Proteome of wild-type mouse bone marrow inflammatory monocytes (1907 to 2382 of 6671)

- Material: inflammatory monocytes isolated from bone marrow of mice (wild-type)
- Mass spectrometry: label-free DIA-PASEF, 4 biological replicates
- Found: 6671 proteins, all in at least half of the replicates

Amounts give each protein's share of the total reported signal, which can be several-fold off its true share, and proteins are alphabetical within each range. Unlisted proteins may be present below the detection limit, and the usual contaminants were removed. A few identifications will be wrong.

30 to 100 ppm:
gene	protein
Aars1	Alanine--tRNA ligase, cytoplasmic
Abcd3	ATP-binding cassette sub-family D member 3
Abcf3	ATP-binding cassette sub-family F member 3
Abi2	Abl interactor 2
Abr	Active breakpoint cluster region-related protein
Acadm	Medium-chain specific acyl-CoA dehydrogenase, mitochondrial
Acadvl	Very long-chain specific acyl-CoA dehydrogenase, mitochondrial
Acot1	Acyl-coenzyme A thioesterase 1
Acot8	Acyl-coenzyme A thioesterase 8
Acp1	Low molecular weight phosphotyrosine protein phosphatase
Acsf2	Medium-chain acyl-CoA ligase ACSF2, mitochondrial
Acsl5	Long-chain-fatty-acid--CoA ligase 5
Aga	N(4)-(beta-N-acetylglucosaminyl)-L-asparaginase
Ago2	Protein argonaute-2
Akr1e2	1,5-anhydro-D-fructose reductase
Anapc1	Anaphase-promoting complex subunit 1
Anapc7	Anaphase-promoting complex subunit 7
Ankhd1	Ankyrin repeat and KH domain containing 1
Ankrd28	Serine/threonine-protein phosphatase 6 regulatory ankyrin repeat subunit A
Ankrd44	Serine/threonine-protein phosphatase 6 regulatory ankyrin repeat subunit B
Ap2s1	AP-2 complex subunit sigma
Apmap	Adipocyte plasma membrane-associated protein
Appl1	DCC-interacting protein 13-alpha
Arf3/Arf1	ADP-ribosylation factor 3
Arfgap1	ADP-ribosylation factor GTPase-activating protein 1
Arfgap2	ADP-ribosylation factor GTPase-activating protein 2
Arfgef2	Brefeldin A-inhibited guanine nucleotide-exchange protein 2
Arhgap26	Rho GTPase-activating protein 26
Arhgap9	ArhGAP9
Arhgef18	Rho guanine nucleotide exchange factor 18
Arhgef37	Rho guanine nucleotide exchange factor (GEF) 37
Arid4b	AT-rich interactive domain-containing protein 4B
Asns	Asparagine synthetase [glutamine-hydrolyzing]
Aspscr1	Tether containing UBX domain for GLUT4
Asrgl1	Isoaspartyl peptidase/L-asparaginase
Atad2b	ATPase family, AAA domain containing 2B
Atf7	Cyclic AMP-dependent transcription factor ATF-7
Atp13a1	Endoplasmic reticulum transmembrane helix translocase
Atp5mk	ATP synthase F(0) complex subunit k, mitochondrial
Atp6v1h	V-type proton ATPase subunit H
Atxn10	Ataxin-10
Atxn3	Ataxin-3
Babam2	BRISC and BRCA1-A complex member 2
Bag1	BAG family molecular chaperone regulator 1
Baz2a	Bromodomain adjacent to zinc finger domain, 2A
Bcat2	Branched-chain-amino-acid aminotransferase, mitochondrial
Bles03	UPF0696 protein C11orf68 homolog
Bola1	BolA-like protein 1
Bop1	Ribosome biogenesis protein BOP1
Brd3	Bromodomain-containing protein 3
Brix1	Ribosome biogenesis protein BRX1 homolog
Brox	BRO1 domain-containing protein BROX
Bysl	Bystin
Ca3	Carbonic anhydrase 3
Camkk2	Calcium/calmodulin-dependent protein kinase kinase 2
Cbl	E3 ubiquitin-protein ligase CBL
Ccdc22	Coiled-coil domain-containing protein 22
Ccdc50	Coiled-coil domain-containing protein 50
Ccdc93	Coiled-coil domain-containing protein 93
Ccz1	Vacuolar fusion protein CCZ1 homolog
Cd48	CD48 antigen
Cdc42se1	CDC42 small effector protein 1
Cdk19	Cyclin-dependent kinase 19
Cenpc	Centromere protein C
Cenpe	Centromere-associated protein E
Cep55	Centrosomal protein of 55 kDa
Cers2	Ceramide synthase 2
Cert1	Ceramide transfer protein
Cfp	Properdin
Cgas	Cyclic GMP-AMP synthase
Chaf1a	Chromatin assembly factor 1 subunit A
Chd8	Chromodomain-helicase-DNA-binding protein 8
Chid1	Chitinase domain-containing protein 1
Chp1	Calcineurin B homologous protein 1
Ciao3	Cytosolic iron-sulfur assembly component 3
Cip2a	Protein CIP2A
Cit	Citron Rho-interacting kinase
Clasp1	CLIP associating protein 1
Clasp2	CLIP-associating protein 2
Clec1b	C-type lectin domain family 1 member B
Clic4	Chloride intracellular channel protein 4
Cluh	Clustered mitochondria protein homolog
Cmas	N-acylneuraminate cytidylyltransferase
Cmtm7	CKLF-like MARVEL transmembrane domain-containing protein 7
Cmtr1	Cap-specific mRNA (nucleoside-2'-O-)-methyltransferase 1
Cnn2	Calponin-2
Cnot3	CCR4-NOT transcription complex subunit 3
Cnot9	CCR4-NOT transcription complex subunit 9
Cops6	COP9 signalosome complex subunit 6
Cops7b	COP9 signalosome complex subunit 7b
Cops8	COP9 signalosome complex subunit 8
Coro2a	Coronin-2A
Cpsf2	Cleavage and polyadenylation specificity factor subunit 2
Cpt2	Carnitine O-palmitoyltransferase 2, mitochondrial
Creg1	Protein CREG1
Crnkl1	Crooked neck-like protein 1
Csf2ra	Granulocyte-macrophage colony-stimulating factor receptor subunit alpha
Csrp1	Cysteine and glycine-rich protein 1
Cst3	Cystatin-C
Cstf3	Cleavage stimulation factor subunit 3
Ctc1	CST complex subunit CTC1
Ctnnd1	Catenin delta-1
Ctsh	Pro-cathepsin H
Cul1	Cullin-1
Cwc15	Spliceosome-associated protein CWC15 homolog
Cwc27	Spliceosome-associated protein CWC27 homolog
Cwf19l1	CWF19-like protein 1
Cyb561a3	Lysosomal membrane ascorbate-dependent ferrireductase CYB561A3
Cyp39a1	24-hydroxycholesterol 7-alpha-hydroxylase
Daam1	Disheveled-associated activator of morphogenesis 1
Dcaf13	DDB1- and CUL4-associated factor 13
Dcakd	Dephospho-CoA kinase domain-containing protein
Dctn6	Dynactin subunit 6
Dgkz	Diacylglycerol kinase
Dglucy	D-glutamate cyclase, mitochondrial
Dido1	Death-inducer obliterator 1
Dis3	Exosome complex exonuclease RRP44
Dlg1	Disks large homolog 1
Dmap1	DNA methyltransferase 1-associated protein 1
Dnajc11	DnaJ homolog subfamily C member 11
Dnph1	5-hydroxymethyl-dUMP N-hydrolase
Dock1	Dedicator of cytokinesis protein 1
Dock11	Dedicator of cytokinesis protein 11
Dock7	Dedicator of cytokinesis protein 7
Drg2	Developmentally-regulated GTP-binding protein 2
Dtx3l	E3 ubiquitin-protein ligase DTX3L
Dusp3	Dual specificity protein phosphatase 3
Dut	Deoxyuridine 5'-triphosphate nucleotidohydrolase
Ebna1bp2	Probable rRNA-processing protein EBP2
Eea1	Early endosome antigen 1
Eepd1	Endonuclease/exonuclease/phosphatase family domain-containing protein 1
Efr3a	Protein EFR3 homolog A
Ehd1	EH domain-containing protein 1
Eif1ad	Probable RNA-binding protein EIF1AD
Eml2	Echinoderm microtubule-associated protein-like 2
Eml4	Echinoderm microtubule-associated protein-like 4
Eral1	GTPase Era, mitochondrial
Etv6	Transcription factor ETV6
Exoc4	Exocyst complex component 4
Ezh2	Histone-lysine N-methyltransferase EZH2
F5	Coagulation factor V
Fam98b	Protein FAM98B
Foxp1	Forkhead box P1
Frrs1	Ferric-chelate reductase 1
Fryl	FRY like transcription coactivator
Fut8	Alpha-(1,6)-fucosyltransferase
Fyb1	FYN-binding protein 1
Gaa	Lysosomal alpha-glucosidase
Galk2	N-acetylgalactosamine kinase
Gas7	Growth arrest specific 7
Gatd1	Glutamine amidotransferase-like class 1 domain-containing protein 1
Gclc	Glutamate--cysteine ligase catalytic subunit
Gemin4	Gem (Nuclear organelle) associated protein 4
Gipc1	PDZ domain-containing protein GIPC1
Glrx5	Glutaredoxin-related protein 5, mitochondrial
Gls	Glutaminase kidney isoform, mitochondrial
Gltp	Glycolipid transfer protein
Gmppb	Mannose-1-phosphate guanylyltransferase catalytic subunit beta
Gmpr	GMP reductase 1
Gnl3	Guanine nucleotide-binding protein-like 3
Golga2	Golgin subfamily A member 2
Golph3	Golgi phosphoprotein 3
Gosr1	Golgi SNAP receptor complex member 1
Gpaa1	GPI-anchor transamidase component GPAA1
Gpr141	Probable G-protein coupled receptor 141
Gpx4	Phospholipid hydroperoxide glutathione peroxidase GPX4
Gtf2e1	General transcription factor IIE subunit 1
Hagh	Hydroxyacylglutathione hydrolase, mitochondrial
Hdac7	Histone deacetylase 7
Hdgfl2	Hepatoma-derived growth factor-related protein 2
Herc4	Probable E3 ubiquitin-protein ligase HERC4
Hexim1	Protein HEXIM1
Hgsnat	Heparan-alpha-glucosaminide N-acetyltransferase
Hmgn5	High mobility group nucleosome-binding domain-containing protein 5
Hook3	Protein Hook homolog 3
Hsd17b11	Estradiol 17-beta-dehydrogenase 11
Ikbkb	Inhibitor of nuclear factor kappa-B kinase subunit beta
Ilkap	Integrin-linked kinase-associated serine/threonine phosphatase 2C
Imp3	U3 small nucleolar ribonucleoprotein protein IMP3
Inpp5b	Type II inositol 1,4,5-trisphosphate 5-phosphatase
Inpp5j	Phosphatidylinositol 4,5-bisphosphate 5-phosphatase A
IntS13	Integrator complex subunit 13
Ints3	Integrator complex subunit 3
Ipo7	Importin-7
Ipo9	Importin-9
Irak4	Interleukin-1 receptor-associated kinase 4
Irf3	Interferon regulatory factor 3
Irf8	Interferon regulatory factor 8
Ist1	IST1 homolog
Itpr3	Inositol 1,4,5-trisphosphate-gated calcium channel ITPR3
Ivd	Isovaleryl-CoA dehydrogenase, mitochondrial
Kat7	Histone acetyltransferase KAT7
Kctd20	BTB/POZ domain-containing protein KCTD20
Kif11	Kinesin-like protein KIF11
Kif15	Kinesin-like protein KIF15
Kif4	Chromosome-associated kinesin KIF4
Klc1	Kinesin light chain
Kmt5c	Histone-lysine N-methyltransferase KMT5C
Kpna2	Importin subunit alpha-1
Lactb2	Endoribonuclease LACTB2
Lamtor3	Ragulator complex protein LAMTOR3
Lars1	Leucine--tRNA ligase, cytoplasmic
Lemd2	LEM domain-containing protein 2
Lin7c	Protein lin-7 homolog C
Lonp1	Lon protease homolog, mitochondrial
Lrp1	Prolow-density lipoprotein receptor-related protein 1
Lsm11	U7 snRNA-associated Sm-like protein LSm11
Lsm6	U6 snRNA-associated Sm-like protein LSm6
Lyar	Cell growth-regulating nucleolar protein
Madd	MAP kinase-activating death domain protein
Maea	E3 ubiquitin-protein transferase MAEA
Magt1	Dolichyl-diphosphooligosaccharide--protein glycosyltransferase subunit MAGT1
Man2a1	Alpha-mannosidase 2
Man2b2	Epididymis-specific alpha-mannosidase
Manf	Mesencephalic astrocyte-derived neurotrophic factor
Map2k4	Dual specificity mitogen-activated protein kinase kinase 4
Map3k3	Mitogen-activated protein kinase kinase kinase 3
Mapre2	Microtubule-associated protein RP/EB family member 2
Mark2	Serine/threonine-protein kinase MARK2
Mboat7	Membrane-bound acylglycerophosphatidylinositol O-acyltransferase MBOAT7
Mbp	Myelin basic protein
Mcu	Calcium uniporter protein, mitochondrial
Meaf6	Chromatin modification-related protein MEAF6
Mettl26	Methyltransferase-like 26
Mettl3	N(6)-adenosine-methyltransferase catalytic subunit METTL3
Mff	Mitochondrial fission factor
Mga	MAX gene-associated protein
Mgat1	Alpha-1,3-mannosyl-glycoprotein 2-beta-N-acetylglucosaminyltransferase
Mkln1	Muskelin
Mmrn1	Multimerin-1
Mob3a	MOB kinase activator 3A
Mocs3	Adenylyltransferase and sulfurtransferase MOCS3
Mpst	3-mercaptopyruvate sulfurtransferase
Mpz	Myelin protein P0
Mrpl15	Large ribosomal subunit protein uL15m
Mrpl28	Large ribosomal subunit protein bL28m
Mrpl3	Large ribosomal subunit protein uL3m
Mrps15	Small ribosomal subunit protein uS15m
Msh2	DNA mismatch repair protein Msh2
Mtap	S-methyl-5'-thioadenosine phosphorylase
Mtch2	Mitochondrial carrier homolog 2
Mthfd2	Bifunctional methylenetetrahydrofolate dehydrogenase/cyclohydrolase, mitochondrial
Mtmr9	Myotubularin-related protein 9
Mtrex	Exosome RNA helicase MTR4
Myef2	Myelin expression factor 2
Myg1	MYG1 exonuclease
Myo1c	Unconventional myosin-Ic
Myo5a	Unconventional myosin-Va
Myo9b	Myosin IXb
Naa10	N-alpha-acetyltransferase 10
Nadk2	NAD kinase 2, mitochondrial
Napa	Alpha-soluble NSF attachment protein
Naxd	ATP-dependent (S)-NAD(P)H-hydrate dehydratase
Nbeal2	Neurobeachin-like protein 2
Ncapg	Non-SMC condensin I complex, subunit G
Nck1	SH2/SH3 adapter protein Nck1
Ncoa3	Nuclear receptor coactivator
Ncor1	Nuclear receptor co-repressor 1
Ndufb1	NADH dehydrogenase [ubiquinone] 1 beta subcomplex subunit 1
Ndufb6	NADH dehydrogenase [ubiquinone] 1 beta subcomplex subunit 6
Ndufs6	NADH dehydrogenase [ubiquinone] iron-sulfur protein 6, mitochondrial
Nelfa	Negative elongation factor A
Nelfb	Negative elongation factor B
Nfyc	Nuclear transcription factor Y subunit gamma
Nipsnap3b	Protein NipSnap homolog 3B
Nit2	Omega-amidase NIT2
Nln	Neurolysin, mitochondrial
Nmi	N-myc-interactor
Nob1	RNA-binding protein NOB1
Nop10	H/ACA ribonucleoprotein complex subunit 3
Nop9	Nucleolar protein 9
Npc1	NPC intracellular cholesterol transporter 1
Nptn	Neuroplastin
Nrf1	Nuclear respiratory factor 1
Nsd1	Nuclear receptor-binding SET-domain protein 1
Nup153	Nuclear pore complex protein Nup153
Nup155	Nuclear pore complex protein Nup155
Nup160	Nuclear pore complex protein Nup160
Nup188	Nucleoporin NUP188
Nup43	Nucleoporin Nup43
Nup50	Nuclear pore complex protein Nup50
Nup58	Nucleoporin p58/p45
Nup62	Nuclear pore glycoprotein p62
Nvl	Nuclear valosin-containing protein-like
Ociad1	OCIA domain-containing protein 1
Osbp	Oxysterol-binding protein 1
Pclaf	PCNA-associated factor
Pcm1	Pericentriolar material 1 protein
Pdcd6	Programmed cell death protein 6
Pdia5	Protein disulfide-isomerase A5
Pdpk1	3-phosphoinositide-dependent protein kinase 1
Pdzd8	PDZ domain-containing protein 8
Pfkm	ATP-dependent 6-phosphofructokinase, muscle type
Pgghg	Protein-glucosylgalactosylhydroxylysine glucosidase
Pgm2	Phosphopentomutase
Pgrmc2	Membrane-associated progesterone receptor component 2
Picalm	Phosphatidylinositol-binding clathrin assembly protein
Pik3cg	Phosphatidylinositol 4,5-bisphosphate 3-kinase catalytic subunit gamma isoform
Pik3r1	Phosphatidylinositol 3-kinase regulatory subunit alpha
Pira12	Paired-Ig-like receptor A12
Plaur	Urokinase plasminogen activator surface receptor
Plekho2	Pleckstrin homology domain-containing family O member 2
Pmpca	Mitochondrial-processing peptidase subunit alpha
Pmpcb	Mitochondrial-processing peptidase subunit beta
Pnpo	Pyridoxine-5'-phosphate oxidase
Pola1	DNA polymerase alpha catalytic subunit
Polb	DNA polymerase beta
Pole	DNA polymerase epsilon catalytic subunit A
Pole2	DNA polymerase epsilon subunit 2
Polr2g	DNA-directed RNA polymerase II subunit RPB7
Pon2	Serum paraoxonase/arylesterase 2
Ppa2	Inorganic pyrophosphatase 2, mitochondrial
Ppie	Peptidyl-prolyl cis-trans isomerase E
Ppig	Peptidyl-prolyl cis-trans isomerase G
Ppm1a	Protein phosphatase 1A
Ppp1r18	Phostensin
Ppp1r7	Protein phosphatase 1 regulatory subunit 7
Ppp1r9b	Neurabin-2
Ppp2r2a	Serine/threonine-protein phosphatase 2A 55 kDa regulatory subunit B alpha isoform
Ppp2r5c	Serine/threonine-protein phosphatase 2A 56 kDa regulatory subunit gamma isoform
Ppp2r5d	Serine/threonine-protein phosphatase 2A 56 kDa regulatory subunit
Ppp4r3a	Protein phosphatase 4 regulatory subunit 3A
Ppp6r3	Serine/threonine-protein phosphatase 6 regulatory subunit 3
Ppt1	Palmitoyl-protein thioesterase 1
Prc1	Protein regulator of cytokinesis 1
Prkaa1	5'-AMP-activated protein kinase catalytic subunit alpha-1
Prmt5	Protein arginine N-methyltransferase 5
Prrc2b	Proline-rich coiled-coil 2B
Prxl2b	Prostamide/prostaglandin F synthase
Psma4	Proteasome subunit alpha type-4
Psmd14	26S proteasome non-ATPase regulatory subunit 14
Psmd8	26S proteasome non-ATPase regulatory subunit 8
Ptgs1	Prostaglandin G/H synthase 1
Ptk2b	non-specific protein-tyrosine kinase
Ptpn12	Tyrosine-protein phosphatase non-receptor type 12
Ptpn2	Tyrosine-protein phosphatase non-receptor type 2
Ptpre	Receptor-type tyrosine-protein phosphatase epsilon
Pus10	tRNA pseudouridine synthase Pus10
Pwp1	Periodic tryptophan protein 1 homolog
Pyhin1	Pyrin and HIN domain-containing protein 1
Q9D937	Uncharacterized protein C11orf98 homolog
Rab18	Ras-related protein Rab-18
Rab21	Ras-related protein Rab-21
Rab35	Ras-related protein Rab-35
Rab3gap1	Rab3 GTPase-activating protein catalytic subunit
Rad18	E3 ubiquitin-protein ligase RAD18
Rad23a	UV excision repair protein RAD23 homolog A
Ralgps2	Ras-specific guanine nucleotide-releasing factor RalGPS2
Rap1gds1	Rap1 GTPase-GDP dissociation stimulator 1
Rapgef6	Rap guanine nucleotide exchange factor (GEF) 6
Rbm12	RNA-binding protein 12
Rbm26	RNA-binding protein 26
Rbm27	RNA-binding protein 27
Rbm39	RNA-binding protein 39
Rbm5	RNA-binding protein 5
Rbm6	RNA binding motif protein 6
Rbpj	Recombining binding protein suppressor of hairless
Rgs10	Regulator of G-protein signaling 10
Rnaset2a/Rnaset2b	Ribonuclease T2-A
Rnf113a2	Ring finger protein 113A2
Rnf20	E3 ubiquitin-protein ligase BRE1A
Rp2	Protein XRP2
Rpap1	RNA polymerase II-associated protein 1
Rpl37	Large ribosomal subunit protein eL37
Rps6ka4	Ribosomal protein S6 kinase alpha-4
Rrp15	RRP15-like protein
Rrp1b	Ribosomal RNA processing protein 1 homolog B
Rrp36	rRNA biogenesis protein RRP36
Rsrc1	Serine/Arginine-related protein 53
RtcA	RNA 3'-terminal phosphate cyclase
Sacm1l	Phosphatidylinositol-3-phosphatase SAC1
Sacs	Sacsin
Sart1	U4/U6.U5 tri-snRNP-associated protein 1
Sart3	Spliceosome associated factor 3, U4/U6 recycling protein
Sbf1	Myotubularin-related protein 5
Sbno1	Sbno1 protein
Scaf11	SR-related CTD-associated factor 11
Sec24b	Sec24 related gene family, member B (S. cerevisiae)
Sec61b	Protein transport protein Sec61 subunit beta
Secisbp2	Selenocysteine insertion sequence-binding protein 2
Seh1l	Nucleoporin SEH1
Serpinh1	Serpin H1
Setd1a	Histone-lysine N-methyltransferase SETD1A
Sh3glb2	Endophilin-B2
Slirp	SRA stem-loop-interacting RNA-binding protein, mitochondrial
Smad2	Mothers against decapentaplegic homolog 2
Smad4	Mothers against decapentaplegic homolog 4
Smarcd1	SWI/SNF-related matrix-associated actin-dependent regulator of chromatin subfamily D member 1
Smc5	Structural maintenance of chromosomes protein 5
Smg5	Nonsense-mediated mRNA decay factor SMG5
Smyd5	Protein-lysine N-trimethyltransferase SMYD5
Snx3	Sorting nexin-3
Snx4	Sorting nexin-4
Snx5	Sorting nexin-5
Spc24	Kinetochore protein Spc24
Sqor	Sulfide:quinone oxidoreductase, mitochondrial
Srp14	Signal recognition particle 14 kDa protein
Srp54	Signal recognition particle subunit SRP54
Srrm1	Serine/arginine repetitive matrix protein 1
Ssu72	RNA polymerase II subunit A C-terminal domain phosphatase SSU72
Stam	Signal transducing adapter molecule 1
Stat5b	Signal transducer and activator of transcription 5B
Stat6	Signal transducer and transcription activator 6
Stim1	Stromal interaction molecule 1
Stk26	Serine/threonine-protein kinase 26
Stk38	Serine/threonine-protein kinase 38
Strn	Striatin
Strn3	Striatin-3
Suclg2	Succinate--CoA ligase [GDP-forming] subunit beta, mitochondrial
Suz12	Polycomb protein Suz12
Synrg	Synergin gamma
Tab1	TGF-beta-activated kinase 1 and MAP3K7-binding protein 1
Taco1	Translational activator of cytochrome c oxidase 1
Taf12	Transcription initiation factor TFIID subunit 12
Tbc1d10b	TBC1 domain family member 10B
Tdp1	Tyrosyl-DNA phosphodiesterase 1
Tf	Serotransferrin
Tfe3	Transcription factor E3
Themis2	Protein THEMIS2
Thoc3	THO complex subunit 3
Tiam1	T cell lymphoma invasion and metastasis 1
Timm10	Mitochondrial import inner membrane translocase subunit Tim10
Timm44	Mitochondrial import inner membrane translocase subunit TIM44
Timp3	Metalloproteinase inhibitor 3
Tlk2	Serine/threonine-protein kinase tousled-like 2
Tm9sf1	Transmembrane 9 superfamily member 1
Tmem33	Transmembrane protein 33
Tmod3	Tropomodulin-3
Tmsb10	Thymosin beta-10
Tmx1	Thioredoxin-related transmembrane protein 1
Tnpo3	Transportin-3
Tor1a	Torsin-1A
Tpd52l2	Tumor protein D54
Tpp1	Tripeptidyl-peptidase 1
Trafd1	TRAF-type zinc finger domain-containing protein 1
Trim33	E3 ubiquitin-protein ligase TRIM33
Tsfm	Elongation factor Ts, mitochondrial
Ttc5	Tetratricopeptide repeat protein 5
Ttll12	Tubulin--tyrosine ligase-like protein 12
Tubb5	Tubulin beta-5 chain
Tut7	Terminal uridylyltransferase 7
Twf1	Twinfilin-1
Txnrd1	Thioredoxin reductase 1, cytoplasmic
Uba7	Ubiquitin-like modifier-activating enzyme 7
Ube2q1	Ubiquitin-conjugating enzyme E2 Q1
Ube4b	Ubiquitin conjugation factor E4 B
Ubr5	E3 ubiquitin-protein ligase UBR5
Ufl1	E3 UFM1-protein ligase 1
Ugdh	UDP-glucose 6-dehydrogenase
Unc45a	Protein unc-45 homolog A
Unk	RING finger protein unkempt homolog
Uqcr10	Cytochrome b-c1 complex subunit 9
Urm1	Ubiquitin-related modifier 1
Use1	Vesicle transport protein USE1
Usp25	Ubiquitin carboxyl-terminal hydrolase 25
Vapb	Vesicle-associated membrane protein-associated protein B
Vat1	Synaptic vesicle membrane protein VAT-1 homolog
Vcpip1	Deubiquitinating protein VCPIP1
Vezf1	Vascular endothelial zinc finger 1
Vps13c	Intermembrane lipid transfer protein VPS13C
Vti1a	Vesicle transport through interaction with t-SNAREs homolog 1A
Wapl	Wings apart-like protein homolog
Wdr74	WD repeat-containing protein 74
Wipf1	WAS/WASL-interacting protein family member 1
Wnk1	Serine/threonine-protein kinase WNK1
Xpo7	Exportin-7
Yy1	Transcriptional repressor protein YY1
Zc3h11a	Zinc finger CCCH domain-containing protein 11A
Zc3h13	Zinc finger CCCH domain-containing protein 13
Zc3h15	Zinc finger CCCH domain-containing protein 15
Zfp638	Zinc finger protein 638
Zmiz1	Zinc finger MIZ domain-containing protein 1
Znf687	Zinc finger protein 687
Znf787	Zinc finger protein 787
Zw10	Centromere/kinetochore protein zw10 homolog
Zzef1	Zinc finger, ZZ-type with EF hand domain 1